CELE_T26C5.3 – Acetyl-coenzyme A transporter 1 in Caenorhabditis elegans

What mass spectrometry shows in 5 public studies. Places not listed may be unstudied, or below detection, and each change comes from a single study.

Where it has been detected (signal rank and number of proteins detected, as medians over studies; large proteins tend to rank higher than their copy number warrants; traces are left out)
- whole organism  no. 2800 of 5300 (1 study)
- whole animal  no. 3500 of 6000 (1 study)

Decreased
- whole L1 larvae of Caenorhabditis elegans lin-52(n771) mutants | UV-B (60 mJ/cm2, 6 h) vs mock treatment | 1.5x (n=5)
- whole adult C. elegans worms | day 5 vs day 1 of adulthood, wild type | 3.5x (n=4)

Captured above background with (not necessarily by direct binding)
- streptavidin pull-downs of biotinylated proteins from whole L4/young adult Caenorhabditis elegans MP3 strain | SUTU-7::TurboID pull-down in maco-1 mutant vs SEC-61.B TurboID control | quantified only in SUTU-7 in maco-1 mutant (n=3)